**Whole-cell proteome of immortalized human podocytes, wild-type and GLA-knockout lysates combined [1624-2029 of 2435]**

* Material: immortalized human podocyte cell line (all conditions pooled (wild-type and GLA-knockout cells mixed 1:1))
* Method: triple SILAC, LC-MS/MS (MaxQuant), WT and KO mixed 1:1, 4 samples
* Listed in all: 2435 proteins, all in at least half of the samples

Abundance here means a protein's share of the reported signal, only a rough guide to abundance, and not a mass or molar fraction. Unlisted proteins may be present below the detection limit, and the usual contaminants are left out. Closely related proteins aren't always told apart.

rank	gene	name	share (ppm)	detected in
1624	SNRNP70	U1 small nuclear ribonucleoprotein 70 kDa	16	4/4
1625	TRAPPC3	Trafficking protein particle complex subunit 3	16	4/4
1626	BTF3L4	Transcription factor BTF3 homolog 4	16	3/4
1627	IGF2BP2	Insulin-like growth factor 2 mRNA-binding protein 2	16	3/4
1628	BCL2L13	Bcl-2-like protein 13	16	4/4
1629	CDKN1A	Cyclin-dependent kinase inhibitor 1	16	4/4
1630	DERL1	Derlin-1	16	3/4
1631	GSTM1/GSTM5/GSTM4	Glutathione S-transferase Mu 1	16	4/4
1632	CPD	Carboxypeptidase D	16	4/4
1633	CD70	CD70 antigen	16	3/4
1634	TP53RK	EKC/KEOPS complex subunit TP53RK	15	4/4
1635	SART3	Spliceosome associated factor 3, U4/U6 recycling protein	15	3/4
1636	BET1	BET1 homolog	15	4/4
1637	MTHFD2	Bifunctional methylenetetrahydrofolate dehydrogenase/cyclohydrolase, mitochondrial	15	3/4
1638	PTGES2	Prostaglandin E synthase 2	15	4/4
1639	SEC61G	Protein transport protein Sec61 subunit gamma	15	4/4
1640	TAP1	Antigen peptide transporter 1	15	4/4
1641	TUBGCP2	Gamma-tubulin complex component 2	15	4/4
1642	CDK2	Cyclin-dependent kinase 2	15	3/4
1643	H6PD	GDH/6PGL endoplasmic bifunctional protein	15	4/4
1644	PIGS	GPI-anchor transamidase component PIGS	15	3/4
1645	AIP	AH receptor-interacting protein	15	3/4
1646	CDC42BPB	Serine/threonine-protein kinase MRCK beta	15	4/4
1647	BOLA2	BolA-like protein 2	15	4/4
1648	TIMM50	Mitochondrial import inner membrane translocase subunit TIM50	15	3/4
1649	LBR	Delta(14)-sterol reductase LBR	15	4/4
1650	SLK	STE20-like serine/threonine-protein kinase	15	2/4
1651	VKORC1L1	Vitamin K epoxide reductase complex subunit 1-like protein 1	15	4/4
1652	LACTB	Serine beta-lactamase-like protein LACTB, mitochondrial	15	3/4
1653	TMEM214	Transmembrane protein 214	15	4/4
1654	NUMA1	Nuclear mitotic apparatus protein 1	15	4/4
1655	MRPS35	Small ribosomal subunit protein mS35	15	4/4
1656	PLAA	Phospholipase A-2-activating protein	15	4/4
1657	SBDS	Ribosome maturation protein SBDS	15	3/4
1658	H2AZ2/H2AZ1	Histone H2A.V	15	4/4
1659	ALDH16A1	Aldehyde dehydrogenase family 16 member A1	15	4/4
1660	SNCA	Alpha-synuclein	15	4/4
1661	ADPRS	ADP-ribosylhydrolase ARH3	15	3/4
1662	KGD4	Alpha-ketoglutarate dehydrogenase component 4	14	4/4
1663	EXOC1	Exocyst complex component 1	14	3/4
1664	ACYP1	Acylphosphatase-1	14	4/4
1665	SRP19	Signal recognition particle 19 kDa protein	14	3/4
1666	AGPS	Alkyldihydroxyacetonephosphate synthase, peroxisomal	14	4/4
1667	GNPNAT1	Glucosamine 6-phosphate N-acetyltransferase	14	4/4
1668	IVD	Isovaleryl-CoA dehydrogenase, mitochondrial	14	3/4
1669	VAC14	Protein VAC14 homolog	14	3/4
1670	SRPRA	Signal recognition particle receptor subunit alpha	14	3/4
1671	MAN1B1	Endoplasmic reticulum mannosyl-oligosaccharide 1,2-alpha-mannosidase	14	4/4
1672	SWAP70	Switch-associated protein 70	14	4/4
1673	PLA2G15	Lysosomal phospholipase A and acyltransferase	14	3/4
1674	INPPL1	Phosphatidylinositol 3,4,5-trisphosphate 5-phosphatase 2	14	4/4
1675	ARPC1A	Actin-related protein 2/3 complex subunit 1A	14	3/4
1676	COX7C	Cytochrome c oxidase subunit 7C, mitochondrial	13	4/4
1677	SLFN5	Schlafen family member 5	13	4/4
1678	SNAPIN	SNARE-associated protein Snapin	13	4/4
1679	DCTN3	Dynactin subunit 3	13	3/4
1680	MRPS7	Small ribosomal subunit protein uS7m	13	4/4
1681	ASAP1	Arf-GAP with SH3 domain, ANK repeat and PH domain-containing protein 1	13	3/4
1682	MAP4K4	Mitogen-activated protein kinase kinase kinase kinase 4	13	4/4
1683	PSIP1	PC4 and SFRS1-interacting protein	13	3/4
1684	PRPF6	Pre-mRNA-processing factor 6	13	4/4
1685	PNN	Pinin	13	4/4
1686	MRPS28	Small ribosomal subunit protein bS1m	13	4/4
1687	ATP5PF	ATP synthase peripheral stalk subunit F6, mitochondrial	13	3/4
1688	GOLGA4	Golgin subfamily A member 4	13	3/4
1689	NPEPL1	Probable aminopeptidase NPEPL1	13	3/4
1690	TP53BP2	Apoptosis-stimulating of p53 protein 2	13	4/4
1691	LIN7C/LIN7A	Protein lin-7 homolog C	13	4/4
1692	IDE	Insulin-degrading enzyme	13	4/4
1693	MICALL1	MICAL-like protein 1	13	3/4
1694	TTC9C	Tetratricopeptide repeat protein 9C	13	3/4
1695	LSM6	U6 snRNA-associated Sm-like protein LSm6	13	4/4
1696	RELCH	RAB11-binding protein RELCH	13	3/4
1697	BROX	BRO1 domain-containing protein BROX	12	4/4
1698	SLC35B2	Adenosine 3'-phospho 5'-phosphosulfate transporter 1	12	3/4
1699	DCTN5	Dynactin subunit 5	12	2/4
1700	ACBD3	Golgi resident protein GCP60	12	3/4
1701	PSPH	Phosphoserine phosphatase	12	4/4
1702	CTNNBL1	Beta-catenin-like protein 1	12	4/4
1703	RFC1	Replication factor C subunit 1	12	3/4
1704	COX7A2L	Cytochrome c oxidase subunit 7A2-like, mitochondrial	12	4/4
1705	PURA	Transcriptional activator protein Pur-alpha	12	3/4
1706	CBX3	Chromobox protein homolog 3	12	4/4
1707	PVR	Poliovirus receptor	12	4/4
1708	IAH1	Isoamyl acetate-hydrolyzing esterase 1 homolog	12	4/4
1709	TMEM33	Transmembrane protein 33	12	3/4
1710	SRRM2	Serine/arginine repetitive matrix protein 2	12	4/4
1711	TRIP13	Pachytene checkpoint protein 2 homolog	12	2/4
1712	MMP14	Matrix metalloproteinase-14	12	3/4
1713	SARS2	Serine--tRNA ligase, mitochondrial	12	3/4
1714	PPP1R13L	RelA-associated inhibitor	12	4/4
1715	EXOC2	Exocyst complex component 2	12	4/4
1716	DPP9	Dipeptidyl peptidase 9	12	3/4
1717	CD81	CD81 antigen	12	3/4
1718	SNX6	Sorting nexin-6	12	4/4
1719	CPNE3	Copine-3	12	4/4
1720	RIC8A	Chaperone Ric-8A	12	4/4
1721	DNAJC13	DnaJ homolog subfamily C member 13	12	4/4
1722	CZIB	CXXC motif containing zinc binding protein	12	3/4
1723	GGCT	Gamma-glutamylcyclotransferase	12	4/4
1724	SKIC8	Superkiller complex protein 8	12	3/4
1725	DPM3	Dolichol-phosphate mannosyltransferase subunit 3	12	4/4
1726	NUP62	Nuclear pore glycoprotein p62	12	3/4
1727	ACTL6A	Actin-like protein 6A	12	2/4
1728	MRPL15	Large ribosomal subunit protein uL15m	12	4/4
1729	MRPL41	Large ribosomal subunit protein mL41	12	3/4
1730	CHID1	Chitinase domain-containing protein 1	11	3/4
1731	MPRIP	Myosin phosphatase Rho-interacting protein	11	2/4
1732	BLOC1S1	Biogenesis of lysosome-related organelles complex 1 subunit 1	11	4/4
1733	GNAQ	Guanine nucleotide-binding protein G(q) subunit alpha	11	3/4
1734	RABL6	Rab-like protein 6	11	3/4
1735	MON2	Protein MON2 homolog	11	4/4
1736	EIF4G3	Eukaryotic translation initiation factor 4 gamma 3	11	4/4
1737	MRPL11	Large ribosomal subunit protein uL11m	11	4/4
1738	ACOT9	Acyl-coenzyme A thioesterase 9, mitochondrial	11	4/4
1739	PRPF31	U4/U6 small nuclear ribonucleoprotein Prp31	11	3/4
1740	ENSA	Alpha-endosulfine	11	3/4
1741	BCAT1	Branched-chain-amino-acid aminotransferase, cytosolic	11	3/4
1742	LRRC57	Leucine-rich repeat-containing protein 57	11	3/4
1743	GLTP	Glycolipid transfer protein	11	3/4
1744	NPM3	Nucleoplasmin-3	11	4/4
1745	PGP	Glycerol-3-phosphate phosphatase	11	3/4
1746	ANLN	Anillin	11	3/4
1747	TNPO2	Transportin-2	11	3/4
1748	OSBPL3	Oxysterol-binding protein-related protein 3	11	4/4
1749	YTHDF2	YTH domain-containing family protein 2	11	3/4
1750	MAT2B	Methionine adenosyltransferase 2 subunit beta	11	4/4
1751	NT5C2	Cytosolic purine 5'-nucleotidase	11	3/4
1752	CPT2	Carnitine O-palmitoyltransferase 2, mitochondrial	11	3/4
1753	PLGRKT	Plasminogen receptor (KT)	11	3/4
1754	GSTZ1	Maleylacetoacetate isomerase	11	2/4
1755	MRPS14	Small ribosomal subunit protein uS14m	11	4/4
1756	OCIAD1	OCIA domain-containing protein 1	11	4/4
1757	OSBPL8	Oxysterol-binding protein-related protein 8	11	4/4
1758	AFAP1L2	Actin filament-associated protein 1-like 2	11	3/4
1759	MGLL	Monoglyceride lipase	11	4/4
1760	SDR39U1	Epimerase family protein SDR39U1	11	4/4
1761	DNAJB11	DnaJ homolog subfamily B member 11	11	2/4
1762	PPIL1	Peptidyl-prolyl cis-trans isomerase-like 1	11	4/4
1763	SEPTIN8	Septin-8	11	3/4
1764	ACOX1	Peroxisomal acyl-coenzyme A oxidase 1	11	3/4
1765	COX6B1	Cytochrome c oxidase subunit 6B1	11	3/4
1766	GIT1	ARF GTPase-activating protein GIT1	10	4/4
1767	APAF1	Apoptotic protease-activating factor 1	10	3/4
1768	GRPEL1	GrpE protein homolog 1, mitochondrial	10	3/4
1769	NDUFS5	NADH dehydrogenase [ubiquinone] iron-sulfur protein 5	10	3/4
1770	SPECC1L	Cytospin-A	10	3/4
1771	SYNGR2	Synaptogyrin-2	10	4/4
1772	SUN2	SUN domain-containing protein 2	10	3/4
1773	GSTM3	Glutathione S-transferase Mu 3	10	3/4
1774	IMPA1	Inositol monophosphatase 1	10	4/4
1775	YIPF5	Protein YIPF5	10	3/4
1776	RDH11	Retinol dehydrogenase 11	10	4/4
1777	SKIC2	Superkiller complex protein 2	10	3/4
1778	NDUFS7	NADH dehydrogenase [ubiquinone] iron-sulfur protein 7, mitochondrial	10	4/4
1779	SCIN	Scinderin	10	2/4
1780	PPIH	Peptidyl-prolyl cis-trans isomerase H	10	3/4
1781	MANBA	Beta-mannosidase	10	4/4
1782	ANKFY1	Rabankyrin-5	10	3/4
1783	SNAP23	Synaptosomal-associated protein 23	10	4/4
1784	CIRBP	Cold-inducible RNA-binding protein	10	3/4
1785	PIP4K2C	Phosphatidylinositol 5-phosphate 4-kinase type-2 gamma	10	3/4
1786	RBM8A	RNA-binding protein 8A	10	3/4
1787	BRK1	Protein BRICK1	10	4/4
1788	PRKCI	Protein kinase C iota type	10	4/4
1789	WASHC4	WASH complex subunit 4	10	4/4
1790	DYNLL2	Dynein light chain 2, cytoplasmic	10	3/4
1791	EDIL3	EGF-like repeat and discoidin I-like domain-containing protein 3	9.9	2/4
1792	ATP1B3	Sodium/potassium-transporting ATPase subunit beta-3	9.9	3/4
1793	IRGQ	Immunity-related GTPase family Q protein	9.9	4/4
1794	FAS	Tumor necrosis factor receptor superfamily member 6	9.9	3/4
1795	COPS7A	COP9 signalosome complex subunit 7a	9.9	4/4
1796	GM2A	Ganglioside GM2 activator	9.9	4/4
1797	C3	Complement C3	9.8	3/4
1798	SLC12A4	Solute carrier family 12 member 4	9.8	4/4
1799	UBL4A	Ubiquitin-like protein 4A	9.8	4/4
1800	CLINT1	Clathrin interactor 1	9.8	3/4
1801	DDAH2	Putative hydrolase DDAH2	9.8	2/4
1802	CDK5	Cyclin-dependent kinase 5	9.7	4/4
1803	CERS2	Ceramide synthase 2	9.7	2/4
1804	TBCD	Tubulin-specific chaperone D	9.7	3/4
1805	NT5C	5'(3')-deoxyribonucleotidase, cytosolic type	9.7	3/4
1806	HAGH	Hydroxyacylglutathione hydrolase, mitochondrial	9.6	2/4
1807	NR2C2AP	Nuclear receptor 2C2-associated protein	9.6	4/4
1808	LRRC15	Leucine-rich repeat-containing protein 15	9.6	2/4
1809	NDUFA12	NADH dehydrogenase [ubiquinone] 1 alpha subcomplex subunit 12	9.6	4/4
1810	RAB32	Ras-related protein Rab-32	9.5	4/4
1811	NCAPG	Condensin complex subunit 3	9.5	3/4
1812	NFKB2	Nuclear factor NF-kappa-B p100 subunit	9.5	2/4
1813	TOM1L2	TOM1-like protein 2	9.4	4/4
1814	DST	Dystonin	9.4	4/4
1815	TBC1D2	TBC1 domain family member 2A	9.4	4/4
1816	DIS3	Exosome complex exonuclease RRP44	9.4	4/4
1817	FADS2	Acyl-CoA 6-desaturase	9.3	2/4
1818	POLE3	DNA polymerase epsilon subunit 3	9.3	4/4
1819	MMGT1	ER membrane protein complex subunit 5	9.3	4/4
1820	SRI	Sorcin	9.3	4/4
1821	NUP205	Nuclear pore complex protein Nup205	9.3	4/4
1822	ROCK1	Rho-associated protein kinase 1	9.3	3/4
1823	ATP5F1EP2/ATP5F1E	ATP synthase subunit epsilon-like protein, mitochondrial	9.3	4/4
1824	THYN1	Thymocyte nuclear protein 1	9.2	4/4
1825	STUB1	E3 ubiquitin-protein ligase CHIP	9.2	4/4
1826	GSPT1/GSPT2	Eukaryotic peptide chain release factor GTP-binding subunit ERF3A	9.2	3/4
1827	ALAD	Delta-aminolevulinic acid dehydratase	9.2	4/4
1828	SRPK1	SRSF protein kinase 1	9.2	4/4
1829	ITPA	Inosine triphosphate pyrophosphatase	9.2	4/4
1830	GALNT2	Polypeptide N-acetylgalactosaminyltransferase 2	9.2	3/4
1831	HMOX2	Heme oxygenase 2	9.2	3/4
1832	ATP5MK	ATP synthase F(0) complex subunit k, mitochondrial	9.2	4/4
1833	GLRX	Glutaredoxin-1	9.2	4/4
1834	KANK2	KN motif and ankyrin repeat domain-containing protein 2	9.1	3/4
1835	LYPLAL1	Lysophospholipase-like protein 1	9.1	3/4
1836	DUSP23	Dual specificity protein phosphatase 23	9.1	4/4
1837	MRPL44	Large ribosomal subunit protein mL44	9.1	4/4
1838	DEGS1	Sphingolipid delta(4)-desaturase DES1	9	4/4
1839	APPL1	DCC-interacting protein 13-alpha	9	4/4
1840	KIF13B	Kinesin-like protein KIF13B	8.9	3/4
1841	UCHL5	Ubiquitin carboxyl-terminal hydrolase isozyme L5	8.9	3/4
1842	ARL2	ADP-ribosylation factor-like protein 2	8.9	4/4
1843	SF3A2	Splicing factor 3A subunit 2	8.8	3/4
1844	EPB41L1	Band 4.1-like protein 1	8.7	3/4
1845	EPN1	Epsin-1	8.7	4/4
1846	APOO	MICOS complex subunit MIC26	8.7	4/4
1847	AP1G2	AP-1 complex subunit gamma-like 2	8.7	3/4
1848	ME1	NADP-dependent malic enzyme	8.7	3/4
1849	ERC1	ELKS/Rab6-interacting/CAST family member 1	8.7	2/4
1850	ZNF207	BUB3-interacting and GLEBS motif-containing protein ZNF207	8.6	2/4
1851	COBLL1	Cordon-bleu protein-like 1	8.6	4/4
1852	SNAP29	Synaptosomal-associated protein 29	8.6	4/4
1853	COLGALT1	Procollagen galactosyltransferase 1	8.6	4/4
1854	MYADM	Myeloid-associated differentiation marker	8.6	4/4
1855	B3GAT3	Galactosylgalactosylxylosylprotein 3-beta-glucuronosyltransferase 3	8.6	3/4
1856	ACSL1	Long-chain-fatty-acid--CoA ligase 1	8.5	3/4
1857	PTPA	Serine/threonine-protein phosphatase 2A activator	8.5	3/4
1858	CMC1	COX assembly mitochondrial protein homolog	8.5	4/4
1859	MTR	Methionine synthase	8.5	3/4
1860	BRI3BP/ARHGEF17	BRI3-binding protein	8.5	3/4
1861	AP1S1	AP-1 complex subunit sigma-1A	8.5	4/4
1862	AP3S1	AP-3 complex subunit sigma-1	8.5	4/4
1863	STX5	Syntaxin-5	8.4	2/4
1864	HYI	Putative hydroxypyruvate isomerase	8.4	3/4
1865	SNRPC	U1 small nuclear ribonucleoprotein C	8.4	4/4
1866	TIAL1/TIA1	Nucleolysin TIAR	8.4	2/4
1867	CPAP	Centrosomal P4.1-associated protein	8.4	4/4
1868	VPS51	Vacuolar protein sorting-associated protein 51 homolog	8.4	2/4
1869	STIM1	Stromal interaction molecule 1	8.4	3/4
1870	ZC3H15	Zinc finger CCCH domain-containing protein 15	8.4	3/4
1871	NF1	Neurofibromin	8.4	3/4
1872	GSTT2B/GSTT2	Glutathione S-transferase theta-2B	8.3	3/4
1873	TAP2	Antigen peptide transporter 2	8.3	3/4
1874	SNRPG/SNRPGP15	Small nuclear ribonucleoprotein G	8.3	3/4
1875	BAZ1A	Bromodomain adjacent to zinc finger domain protein 1A	8.3	3/4
1876	PPP3CA	Protein phosphatase 3 catalytic subunit alpha	8.3	3/4
1877	UBAP2	Ubiquitin-associated protein 2	8.3	3/4
1878	PMM2	Phosphomannomutase 2	8.2	3/4
1879	ERBIN	Erbin	8.2	2/4
1880	ARFGEF2	Brefeldin A-inhibited guanine nucleotide-exchange protein 2	8.2	3/4
1881	BAG3	BAG family molecular chaperone regulator 3	8.2	3/4
1882	FAHD2A	Oxaloacetate tautomerase FAHD2A, mitochondrial	8.1	3/4
1883	PXDN	Peroxidasin homolog	8.1	3/4
1884	SLC39A14	Metal cation symporter ZIP14	8.1	2/4
1885	PFDN4	Prefoldin subunit 4	8.1	4/4
1886	NHLRC2	NHL repeat-containing protein 2	8.1	3/4
1887	KIF2A	Kinesin-like protein KIF2A	8	3/4
1888	CPT1A	Carnitine O-palmitoyltransferase 1, liver isoform	8	2/4
1889	PPP5C	Serine/threonine-protein phosphatase 5	8	3/4
1890	TELO2	Telomere length regulation protein TEL2 homolog	8	4/4
1891	IFI16	Gamma-interferon-inducible protein 16	8	3/4
1892	PLSCR3	Phospholipid scramblase 3	8	3/4
1893	LIMCH1	LIM and calponin homology domains-containing protein 1	7.9	3/4
1894	RBM39	RNA-binding protein 39	7.9	4/4
1895	VAMP5	Vesicle-associated membrane protein 5	7.9	4/4
1896	NDUFA2	NADH dehydrogenase [ubiquinone] 1 alpha subcomplex subunit 2	7.9	4/4
1897	PPIL3	Peptidyl-prolyl cis-trans isomerase-like 3	7.9	3/4
1898	CD47	Leukocyte surface antigen CD47	7.9	3/4
1899	NQO1	NAD(P)H dehydrogenase [quinone] 1	7.9	4/4
1900	GNL1	Guanine nucleotide-binding protein-like 1	7.9	3/4
1901	CIAO2B	Cytosolic iron-sulfur assembly component 2B	7.9	3/4
1902	IFT25	Intraflagellar transport protein 25 homolog	7.9	2/4
1903	SF3B6	Splicing factor 3B subunit 6	7.9	4/4
1904	TTI1	TELO2-interacting protein 1 homolog	7.8	4/4
1905	LPXN	Leupaxin	7.8	2/4
1906	MTHFD1L	Monofunctional C1-tetrahydrofolate synthase, mitochondrial	7.8	3/4
1907	SAA1/SAA2	Serum amyloid A-1 protein	7.7	4/4
1908	FAM3C	Protein FAM3C	7.7	4/4
1909	NCLN	BOS complex subunit NCLN	7.6	3/4
1910	SPC24	Kinetochore protein Spc24	7.6	2/4
1911	IDI1	Isopentenyl-diphosphate Delta-isomerase 1	7.6	4/4
1912	ASCC3	Activating signal cointegrator 1 complex subunit 3	7.6	4/4
1913	SLC1A4	Neutral amino acid transporter A	7.5	3/4
1914	AASDHPPT	L-aminoadipate-semialdehyde dehydrogenase-phosphopantetheinyl transferase	7.5	3/4
1915	VAV2	Guanine nucleotide exchange factor VAV2	7.5	4/4
1916	IFI35	Interferon-induced 35 kDa protein	7.5	3/4
1917	NUDCD1	NudC domain-containing protein 1	7.4	3/4
1918	DNAJC7	DnaJ homolog subfamily C member 7	7.4	3/4
1919	RAB23	Ras-related protein Rab-23	7.4	3/4
1920	TSFM	Elongation factor Ts, mitochondrial	7.3	3/4
1921	REEP6	Receptor expression-enhancing protein 6	7.3	4/4
1922	GPD2	Glycerol-3-phosphate dehydrogenase, mitochondrial	7.3	3/4
1923	GTF2F2	General transcription factor IIF subunit 2	7.3	3/4
1924	NAA50	N-alpha-acetyltransferase 50	7.3	3/4
1925	FAM136A	Protein FAM136A	7.3	4/4
1926	HNRNPR	Heterogeneous nuclear ribonucleoprotein R	7.3	3/4
1927	SFXN3	Sideroflexin-3	7.2	2/4
1928	PDLIM2	PDZ and LIM domain protein 2	7.2	4/4
1929	WASHC5	WASH complex subunit 5	7.2	4/4
1930	EXOC6B	Exocyst complex component 6B	7.2	3/4
1931	PDZK1IP1	PDZK1-interacting protein 1	7.2	4/4
1932	HBS1L	HBS1-like protein	7.1	3/4
1933	P3H3	Prolyl 3-hydroxylase 3	7.1	3/4
1934	PRPS2	Ribose-phosphate pyrophosphokinase 2	7.1	2/4
1935	MCU	Calcium uniporter protein, mitochondrial	7.1	3/4
1936	TMBIM6	Bax inhibitor 1	7	4/4
1937	MIX23	Protein MIX23	7	4/4
1938	MRPL28	Large ribosomal subunit protein bL28m	7	2/4
1939	CARS2	Probable cysteine--tRNA ligase, mitochondrial	7	4/4
1940	CORO7/PAM16	Coronin-7	6.9	4/4
1941	RCC2	Protein RCC2	6.9	2/4
1942	MRPL19	Large ribosomal subunit protein bL19m	6.9	3/4
1943	COMMD3	COMM domain-containing protein 3	6.9	4/4
1944	MRPS17	Small ribosomal subunit protein uS17m	6.9	4/4
1945	DBI	Acyl-CoA-binding protein	6.9	3/4
1946	SLC33A1	Acetyl-coenzyme A transporter 1	6.9	3/4
1947	ECHDC1	Ethylmalonyl-CoA decarboxylase	6.8	3/4
1948	KPNA6/KPNA5/KPNA1	Importin subunit alpha-7	6.8	3/4
1949	MINPP1	Multiple inositol polyphosphate phosphatase 1	6.8	3/4
1950	MRPL9	Large ribosomal subunit protein bL9m	6.8	3/4
1951	UROD	Uroporphyrinogen decarboxylase	6.8	2/4
1952	GNG5	Guanine nucleotide-binding protein G(I)/G(S)/G(O) subunit gamma-5	6.8	3/4
1953	KYAT3	Kynurenine--oxoglutarate transaminase 3	6.7	3/4
1954	MRPS6	Small ribosomal subunit protein bS6m	6.7	4/4
1955	PUF60	Poly(U)-binding-splicing factor PUF60	6.7	4/4
1956	TIMM8A	Mitochondrial import inner membrane translocase subunit Tim8 A	6.7	3/4
1957	PIP4K2A	Phosphatidylinositol 5-phosphate 4-kinase type-2 alpha	6.6	4/4
1958	PAXX	Protein PAXX	6.6	4/4
1959	TSTD1	Thiosulfate:glutathione sulfurtransferase	6.6	3/4
1960	ATP6V0A1	V-type proton ATPase 116 kDa subunit a 1	6.5	3/4
1961	CAP2	Adenylyl cyclase-associated protein 2	6.5	2/4
1962	SEC16A	Protein transport protein Sec16A	6.5	4/4
1963	TMX2	Thioredoxin-related transmembrane protein 2	6.5	4/4
1964	RAB3GAP1	Rab3 GTPase-activating protein catalytic subunit	6.4	3/4
1965	ASNS	Asparagine synthetase [glutamine-hydrolyzing]	6.4	4/4
1966	ACAD9	Complex I assembly factor ACAD9, mitochondrial	6.4	3/4
1967	PTBP3	Polypyrimidine tract-binding protein 3	6.4	3/4
1968	APPL2	DCC-interacting protein 13-beta	6.4	2/4
1969	VPS28	Vacuolar protein sorting-associated protein 28 homolog	6.3	3/4
1970	SMC4	Structural maintenance of chromosomes protein 4	6.3	2/4
1971	GTF3C4	General transcription factor 3C polypeptide 4	6.3	3/4
1972	NIPSNAP2	Protein NipSnap homolog 2	6.3	3/4
1973	ORMDL1/ORMDL2	ORM1-like protein 1	6.3	4/4
1974	TM9SF1	Transmembrane 9 superfamily member 1	6.3	3/4
1975	NT5DC1	5'-nucleotidase domain-containing protein 1	6.3	2/4
1976	IRF2BPL	Probable E3 ubiquitin-protein ligase IRF2BPL	6.3	3/4
1977	PLCG1	1-phosphatidylinositol 4,5-bisphosphate phosphodiesterase gamma-1	6.3	2/4
1978	WNK1	Serine/threonine-protein kinase WNK1	6.2	3/4
1979	TMEM43	Transmembrane protein 43	6.2	3/4
1980	PCYT2	Ethanolamine-phosphate cytidylyltransferase	6.2	2/4
1981	MRPL17	Large ribosomal subunit protein bL17m	6.2	4/4
1982	CYP2S1	Cytochrome P450 2S1	6.2	4/4
1983	SRSF5	Serine/arginine-rich splicing factor 5	6.2	4/4
1984	COMMD2	COMM domain-containing protein 2	6.2	3/4
1985	SEC23B	Protein transport protein Sec23B	6.1	2/4
1986	OVCA2	Esterase OVCA2	6.1	4/4
1987	VPS52	Vacuolar protein sorting-associated protein 52 homolog	6.1	2/4
1988	NEK7/NEK6	Serine/threonine-protein kinase Nek7	6.1	2/4
1989	DNAJB1	DnaJ homolog subfamily B member 1	6.1	3/4
1990	PSMD10	26S proteasome non-ATPase regulatory subunit 10	6.1	4/4
1991	KPNA3	Importin subunit alpha-4	6.1	3/4
1992	PLXNB2	Plexin-B2	6	3/4
1993	CEMIP2	Cell surface hyaluronidase CEMIP2	6	3/4
1994	IMMT	MICOS complex subunit MIC60	6	3/4
1995	NDUFB7	NADH dehydrogenase [ubiquinone] 1 beta subcomplex subunit 7	6	3/4
1996	THOC2	THO complex subunit 2	6	4/4
1997	SMARCA5/SMARCA1	SWI/SNF-related matrix-associated actin-dependent regulator of chromatin subfamily A member 5	5.9	2/4
1998	RBX1	E3 ubiquitin-protein ligase RBX1	5.9	3/4
1999	EML2	Echinoderm microtubule-associated protein-like 2	5.9	3/4
2000	MRPL23	Large ribosomal subunit protein uL23m	5.9	4/4
2001	KCMF1	E3 ubiquitin-protein ligase KCMF1	5.9	3/4
2002	MRPL40	Large ribosomal subunit protein mL40	5.9	3/4
2003	IER3IP1	Immediate early response 3-interacting protein 1	5.8	3/4
2004	CLPTM1	Putative lipid scramblase CLPTM1	5.8	3/4
2005	NDUFB3	NADH dehydrogenase [ubiquinone] 1 beta subcomplex subunit 3	5.7	4/4
2006	HIBCH	3-hydroxyisobutyryl-CoA hydrolase, mitochondrial	5.7	4/4
2007	SRR	Serine racemase	5.7	3/4
2008	RAPH1	Ras-associated and pleckstrin homology domains-containing protein 1	5.7	3/4
2009	ELAC2	Zinc phosphodiesterase ELAC protein 2	5.7	3/4
2010	LAMTOR4	Ragulator complex protein LAMTOR4	5.7	4/4
2011	SMCHD1	Structural maintenance of chromosomes flexible hinge domain-containing protein 1	5.7	4/4
2012	DCTPP1	dCTP pyrophosphatase 1	5.6	3/4
2013	RTCA	RNA 3'-terminal phosphate cyclase	5.6	2/4
2014	UQCR10	Cytochrome b-c1 complex subunit 9	5.6	4/4
2015	DR1	Protein Dr1	5.6	2/4
2016	NIF3L1	NIF3-like protein 1	5.6	3/4
2017	ILVBL	2-hydroxyacyl-CoA lyase 2	5.6	3/4
2018	SERF2	Small EDRK-rich factor 2	5.5	4/4
2019	MRPS27	Small ribosomal subunit protein mS27	5.5	3/4
2020	KIF2C	Kinesin-like protein KIF2C	5.5	2/4
2021	IPO11	Importin-11	5.5	2/4
2022	SDF2L1	Stromal cell-derived factor 2-like protein 1	5.5	2/4
2023	MESD	LRP chaperone MESD	5.5	2/4
2024	FKBP9	Peptidyl-prolyl cis-trans isomerase FKBP9	5.5	3/4
2025	PRRC2C	Protein PRRC2C	5.4	3/4
2026	MRPS33	Small ribosomal subunit protein mS33	5.4	4/4
2027	ERGIC2	Endoplasmic reticulum-Golgi intermediate compartment protein 2	5.4	3/4
2028	HIGD1A	HIG1 domain family member 1A, mitochondrial	5.4	3/4
2029	AAMDC	Mth938 domain-containing protein	5.4	3/4